MXAN_7369 – DNA-binding protein, Myxococcus xanthus

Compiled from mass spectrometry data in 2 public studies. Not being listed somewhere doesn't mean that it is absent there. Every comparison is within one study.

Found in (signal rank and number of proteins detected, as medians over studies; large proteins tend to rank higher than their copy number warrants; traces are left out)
cultured cells; #2900 of 4300 (1 study)

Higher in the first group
ddiA deletion vs wild type, both treated with mitomycin C for 5 h [exponentially growing suspension cultures of Myxococcus xanthus DK1622 in CTT medium]: 1.8× (n=4)

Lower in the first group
mitomycin C (5 h) vs untreated [exponentially growing suspension cultures of Myxococcus xanthus DK1622 in CTT medium]: 2× (n=4)